## FAM120A (Constitutive coactivator of PPAR-gamma-like protein 1) in Homo sapiens (entries 1 to 237 of 950)

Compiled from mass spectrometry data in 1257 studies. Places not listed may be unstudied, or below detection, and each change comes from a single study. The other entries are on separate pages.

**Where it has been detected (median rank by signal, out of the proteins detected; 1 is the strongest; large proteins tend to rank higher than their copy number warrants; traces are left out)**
intermediate monocytes [#120 of 4100 (1 study)]
MCF7 and T47D cells [#230 of 7400 (1 study)]
NCI-H929 cells [#250 of 8500 (1 study)]
Panc 10.05 cells [#260 of 5500 (1 study)]
A-498 cells [#330 of 7400 (1 study)]
LM2 cells [#330 of 7400 (1 study)]
monocyte-derived mature dendritic cells (Homo sapiens with Human alphaherpesvirus 2) [#240 of 3900 (1 study)]
SNU-C5 cells (Homo sapiens with Escherichia coli) [#380 of 9100 (1 study)]
SNU-C5 cells [#390 of 8000 (1 study)]
JJN-3 cells [#410 of 8400 (1 study)]
pancreatic neuroendocrine neoplasm [#370 of 7000 (1 study)]
LS180 cells [#470 of 11000 (1 study)]
tumor [#360 of 6200 (1 study)]
RT-112 cells [#250 of 2600 (1 study)]
K029A cells [#400 of 6600 (1 study)]
HFFF-TERT fibroblasts (Homo sapiens with human cytomegalovirus) [#390 of 5800 (1 study)]
low-grade serous ovarian cancer cells [#310 of 3400 (1 study)]
BxPC-3 cells [#310 of 3300 (3 studies, 310 to 640)]
HCCLM3 cells [#420 of 5800 (1 study)]
TIG-3 cells [#460 of 6700 (1 study)]
RERF-LC-KJ cells [#320 of 3300 (1 study)]
fibroblasts (Homo sapiens with Murine respirovirus) [#510 of 7300 (1 study)]
liver sinusoidal endothelial cells [#520 of 6800 (1 study)]
hepatic stellate cells [#520 of 6400 (1 study)]
CHP-212 cells [#280 of 1900 (1 study)]
MRC-5 cells (Homo sapiens with Simian adenovirus Y25 with Severe acute respiratory syndrome coronavirus 2) [#510 of 5900 (1 study)]
GSC456 glioblastoma stem cells [#560 of 7000 (1 study)]
SCC13 cells [#440 of 4400 (1 study)]
1BR3-hTERT cells [#570 of 7400 (1 study)]
SW1710 cells [#340 of 2500 (1 study)]
LS1034 cells [#590 of 7900 (1 study)]
D283 Med cells [#660 of 9600 (1 study)]
urothelial cells (Homo sapiens with BK polyomavirus) [#590 of 7500 (1 study)]
SW1990 cells [#580 of 7000 (1 study)]
MCF7-TR cells [#250 of 1300 (1 study)]
urothelial cells [#610 of 7500 (1 study)]
giant cell tumor of bone cells [#590 of 7000 (1 study)]
renal proximal tubular epithelial cells [#620 of 7500 (1 study)]
renal proximal tubular epithelial cells (Homo sapiens with BK polyomavirus) [#630 of 7500 (1 study)]
LNCaP AI cells [#600 of 6700 (1 study)]
colon organoids [#420 of 3300 (3 studies, 350 to 1400)]
NCI-H1568 cells [#620 of 7200 (1 study)]
cervical squamous cell carcinoma cells [#580 of 6300 (1 study)]
1321N1 cells [#770 of 11000 (1 study)]
OECM-1 cells [#620 of 6700 (1 study)]
ovarian clear cell carcinoma cells [#590 of 6100 (1 study)]
osteoblasts [#640 of 7100 (1 study)]
SW480 and SW620 cells [#460 of 3700 (1 study)]
SUIT-2.028 cells [#320 of 1700 (1 study)]
A549 cells (Homo sapiens with Simian adenovirus Y25 with Severe acute respiratory syndrome coronavirus 2) [#610 of 6400 (1 study)]
RKO cells [#570 of 5600 (8 studies, middle half 420 to 910)]
MDA-MB-231-LM2 cells [#580 of 5600 (1 study)]
kidney tubular epithelial cells [#750 of 9200 (1 study)]
HFFF-TERT fibroblasts (Homo sapiens with Human betaherpesvirus 5) [#660 of 7000 (2 studies, 580 to 740)]
osteosarcoma cells [#670 of 7100 (1 study)]
fibroblasts (Homo sapiens with Human betaherpesvirus 5) [#660 of 6900 (1 study)]
cultured breast cell line [#680 of 6900 (1 study)]
meibomian gland carcinoma cells [#500 of 3800 (1 study)]
iPSC-derived retinal pigment epithelium [#720 of 7600 (1 study)]
skin-derived mast cells [#530 of 4100 (1 study)]
OKF6/TERT1 cells [#540 of 4100 (1 study)]
BJ-5ta cells [#670 of 6400 (1 study)]
Tig120 fibroblasts [#490 of 3500 (1 study)]
perirhinal cortex [#590 of 4900 (1 study)]
pericytes [#680 of 6500 (1 study)]
ovarian tumor [#730 of 7300 (3 studies, 700 to 2000)]
bone marrow mesenchymal stem cells [#630 of 5500 (2 studies, 480 to 790)]
bronchial epithelial cells (Homo sapiens with Severe acute respiratory syndrome coronavirus 2) [#630 of 5400 (1 study)]
SiHa cells (Homo sapiens with Human papillomavirus type 16) [#540 of 3900 (1 study)]
cultured cancer cells [#780 of 8300 (1 study)]
proximal tubular epithelial cells [#690 of 6400 (1 study)]
cultured adipocytes [#680 of 6000 (1 study)]
RC-K8 cells [#780 of 7800 (1 study)]
prostate tumor orthograft (Homo sapiens with Mus musculus) [#480 of 3000 (1 study)]
bladder cancer cell lines [#620 of 4900 (1 study)]
HT-29 cells [#760 of 7100 (6 studies, 350 to 1400)]
EA.hy926 cells [#800 of 7900 (2 studies, 400 to 1200)]
CD34+ hematopoietic stem/progenitor cells [#760 of 7000 (1 study)]
SCC61 cells [#530 of 3300 (1 study)]
bronchial epithelial cells (Homo sapiens with Severe acute respiratory syndrome-related coronavirus) [#680 of 5400 (1 study)]
HLE-B3 cells [#630 of 4600 (1 study)]
placenta barrier model [#780 of 7000 (1 study)]
KM12 cells [#690 of 5500 (2 studies, 650 to 730)]
AC16 cells (Homo sapiens with Severe acute respiratory syndrome coronavirus 2) [#620 of 4400 (1 study)]
cancer cell lines [#790 of 6900 (2 studies, 770 to 800)]
head and neck squamous cell carcinoma tumor [#910 of 9200 (1 study)]
SKOV3-IP1 cells [#760 of 6300 (1 study)]
KBM-7 cells [#830 of 7500 (1 study)]
hTERT RPE-1 cells [#810 of 7100 (3 studies, 510 to 1600)]
retinal pigment epithelium [#810 of 7100 (1 study)]
mesangial cells [#800 of 6800 (1 study)]
gastric tumor tissue [#380 of 1500 (1 study)]
T2 cells [#670 of 4700 (1 study)]
urothelial tumoroids [#600 of 3800 (1 study)]
KM12L4a cells [#730 of 5600 (1 study)]
OCI-Ly1 cells [#870 of 7900 (1 study)]
HFFF2 cells [#800 of 6700 (1 study)]
CHME3 cells [#600 of 3800 (1 study)]
MEL202 R625G-DEG cells [#880 of 7900 (1 study)]
naive pluripotent stem cells [#650 of 4300 (1 study)]
craniopharyngioma [#600 of 3600 (1 study)]
TT cells [#900 of 8100 (1 study)]
PSN1 cells [#940 of 8900 (1 study)]
bone marrow stromal stem cells [#610 of 3700 (1 study)]
T24 cells [#760 of 5700 (3 studies, 520 to 1100)]
kidney tubules [#710 of 5000 (1 study)]
NALM-6 cells [#910 of 8100 (1 study)]
mesenchymal stem cells [#700 of 4800 (4 studies, 410 to 1300)]
ovarian carcinoma [#670 of 4400 (1 study)]
DKFZ-BT66 cells [#760 of 5700 (1 study)]
colorectal cancer organoids [#800 of 6200 (3 studies, 440 to 1800)]
pancreatic tumor [#920 of 8200 (2 studies, 840 to 1000)]
PL45 cells [#510 of 2500 (1 study)]
NCM460 cells [#380 of 1300 (1 study)]
peripheral blood mononuclear cells [#810 of 6100 (4 studies, 370 to 2100)]
HPAC cells [#680 of 4300 (2 studies, 500 to 860)]
synovial membrane [#880 of 7000 (1 study)]
bone marrow-derived mesenchymal stromal cells [#270 of 650 (1 study)]
NB1 cells [#970 of 8300 (2 studies, 420 to 1500)]
ARPE-19 cells [#860 of 6600 (2 studies, 440 to 1300)]
SK-OV-3 cells [#710 of 4400 (4 studies, 650 to 1300)]
HFFF-TERT fibroblasts [#880 of 6900 (2 studies, 540 to 1200)]
fibroblasts (Homo sapiens with human cytomegalovirus) [#870 of 6600 (1 study)]
SNU-423 cells [#870 of 6600 (1 study)]
enteroids [#850 of 6300 (1 study)]
UPMM3 cells [#610 of 3200 (1 study)]
lymphoblastoid cells [#650 of 3600 (2 studies, 330 to 970)]
Hs 578T cells [#820 of 5600 (2 studies, 630 to 1000)]
Ewing sarcoma cells [#930 of 7300 (1 study)]
HFFF-TERT fibroblasts (Homo sapiens with Vaccinia virus) [#910 of 6900 (2 studies, 590 to 1200)]
A549 cells (Homo sapiens with Influenza A virus) [#920 of 7100 (4 studies, 820 to 1400)]
GP2d cells [#870 of 6200 (1 study)]
A1847 cells [#730 of 4400 (1 study)]
activated CD4+ T cells [#650 of 3400 (1 study)]
Huh7 cells (Homo sapiens with MERS coronavirus) [#920 of 6900 (1 study)]
medulloblastoma tumor [#1000 of 8300 (1 study)]
aortic smooth muscle cells [#800 of 5300 (1 study)]
CD4+CCR6+ T cells [#790 of 5000 (1 study)]
A549 cells (Homo sapiens with Severe acute respiratory syndrome coronavirus 2) [#710 of 4100 (4 studies, 520 to 1300)]
LM3 cells [#810 of 5300 (1 study)]
kidney tubulointerstitium [#920 of 6800 (1 study)]
N/TERT-1 keratinocytes [#930 of 6900 (1 study)]
KG-1a cells [#870 of 6000 (1 study)]
breast tumor [#680 of 3700 (8 studies, middle half 560 to 890)]
AsPC-1 cells [#710 of 4000 (3 studies, 520 to 710)]
A549 cells (Homo sapiens with Influenza B virus) [#820 of 5300 (1 study)]
U251 cells [#830 of 5400 (3 studies, 780 to 1300)]
UPMM2 cells [#620 of 3000 (1 study)]
gastric cancer cell lines [#980 of 7500 (1 study)]
pancreatic stroma [#830 of 5300 (1 study)]
patient-derived tumoroids [#930 of 6600 (1 study)]
MCF7 cells [#750 of 4200 (35 studies, middle half 610 to 1100)]
endothelial cells [#760 of 4300 (1 study)]
pericytes (Homo sapiens with Human immunodeficiency virus 1 with Severe acute respiratory syndrome coronavirus 2) [#930 of 6500 (1 study)]
HFF-1 cells (Homo sapiens with Human betaherpesvirus 5) [#820 of 5100 (1 study)]
glioma stem cells [#970 of 7000 (3 studies, 790 to 1200)]
HBEC3-KT cells [#790 of 4600 (1 study)]
SK-BR-3 cells [#860 of 5600 (3 studies, 740 to 1700)]
valve interstitial cells [#1000 of 7600 (1 study)]
H226 cells [#650 of 3100 (1 study)]
SU.86.86 cells [#1000 of 7900 (1 study)]
pericytes (Homo sapiens with Severe acute respiratory syndrome coronavirus 2) [#940 of 6500 (1 study)]
BT-20 cells [#910 of 6000 (2 studies, 400 to 1400)]
liver spheroids [#900 of 5900 (1 study)]
DKFZ-BT40 cells [#880 of 5600 (1 study)]
MDA-MB-468 cells [#880 of 5600 (5 studies, 680 to 1800)]
HUVEC-CS cells [#910 of 5900 (1 study)]
SIG-M5 cells [#910 of 5800 (1 study)]
WM239A cells [#1000 of 7200 (1 study)]
pleura [#890 of 5500 (1 study)]
tumor pericytes [#900 of 5600 (1 study)]
urothelial tumor cells [#730 of 3700 (1 study)]
NCH82 cells [#620 of 2600 (1 study)]
A549-hACE2 cells (Homo sapiens with Severe acute respiratory syndrome coronavirus 2) [#1000 of 6700 (1 study)]
HPAF-II cells [#750 of 3800 (2 studies, 730 to 780)]
honeycomb cyst airway [#720 of 3500 (1 study)]
mammary xenograft tumor (Homo sapiens with Mus musculus) [#1100 of 8100 (1 study)]
A549-hACE2 cells [#1000 of 6700 (1 study)]
metastatic tumor [#560 of 2100 (1 study)]
ABC-1 cells [#720 of 3300 (1 study)]
RMG-1 cells [#630 of 2500 (1 study)]
lentoid bodies [#1200 of 8700 (1 study)]
prostate cancer organoids [#1100 of 7100 (1 study)]
induced regulatory T cells [#740 of 3500 (1 study)]
nasal epithelium ALI culture (Homo sapiens with Severe acute respiratory syndrome coronavirus 2) [#830 of 4300 (1 study)]
SQ20B cells [#720 of 3200 (1 study)]
VCaP cells [#1000 of 6300 (2 studies, 570 to 1400)]
22Rv1 cells [#910 of 5100 (8 studies, middle half 640 to 1300)]
SUM159PT cells [#950 of 5600 (5 studies, 560 to 2200)]
colon [#840 of 4400 (7 studies, 620 to 1600)]
HaCaT cells [#800 of 3900 (7 studies, 460 to 1300)]
SCaBER cells [#930 of 5400 (1 study)]
low-grade serous ovarian carcinoma cell lines [#940 of 5500 (1 study)]
HPNE cells [#890 of 4900 (1 study)]
nasal epithelium ALI culture [#840 of 4300 (1 study)]
CD4+ CAR-T cells [#910 of 5100 (1 study)]
intrahepatic cholangiocarcinoma cell lines [#660 of 2700 (1 study)]
MOLT-4 cells [#960 of 5600 (2 studies, 820 to 1100)]
SK-MEL-28 cells [#1100 of 7000 (2 studies, 830 to 1300)]
RS4;11 cells [#990 of 5800 (1 study)]
A549 cells (Homo sapiens with Human adenovirus C serotype 5) [#970 of 5600 (1 study)]
UPMD2 cells [#730 of 3200 (1 study)]
THP-1 cells (Homo sapiens with Semliki Forest virus) [#920 of 4900 (1 study)]
cancer-associated fibroblasts [#1100 of 6700 (2 studies, 840 to 1300)]
SD-1 cells [#1000 of 5700 (1 study)]
A549 cells [#1000 of 6200 (30 studies, middle half 820 to 1400)]
Mono-Mac-6 cells [#1000 of 6000 (1 study)]
OCI-AML3 cells [#870 of 4300 (3 studies, 760 to 2000)]
BJ fibroblasts [#660 of 2500 (1 study)]
ML-2 cells [#1000 of 5800 (1 study)]
HCA2 fibroblasts [#590 of 2000 (1 study)]
HK-2 cells (Homo sapiens with Severe acute respiratory syndrome coronavirus 2) [#880 of 4300 (1 study)]
JSQ-3 cells [#760 of 3300 (1 study)]
cholangiocytes [#1200 of 7500 (1 study)]
WPMY-1 cells [#740 of 3100 (1 study)]
Patu-T cells [#700 of 2800 (1 study)]
dermal lymphatic endothelial cells [#910 of 4600 (1 study)]
Capan-2 cells [#810 of 3700 (2 studies, 720 to 910)]
fibroblasts [#1000 of 5700 (6 studies, 540 to 1700)]
MM6 cells [#1000 of 5900 (1 study)]
SW48 cells [#780 of 3400 (1 study)]
dental pulp stem cells [#890 of 4400 (1 study)]
astrocytes (Homo sapiens with Severe acute respiratory syndrome coronavirus 2) [#1000 of 5600 (1 study)]
C-28/I2 cells [#840 of 3800 (1 study)]
Ishikawa cells [#990 of 5400 (2 studies, 460 to 1500)]
MFM223 and MDA-MB-231 cells [#1100 of 6900 (1 study)]
sensorimotor cortex [#770 of 3200 (1 study)]
QBI-293 cells [#1100 of 7000 (1 study)]
testis [#1000 of 5700 (1 study)]
spleen [#780 of 3200 (1 study)]
KG-1 cells [#1100 of 6000 (1 study)]
dentate gyrus [#960 of 4900 (1 study)]
NCI-H1975 cells [#1000 of 5500 (2 studies, 710 to 1300)]
OCI-AML5 cells [#1100 of 5900 (1 study)]
exocrine pancreas [#1100 of 5800 (2 studies, 1000 to 1100)]
MD55A3 cells [#1200 of 7700 (1 study)]
H441 cells [#1200 of 7600 (3 studies, 1200 to 1500)]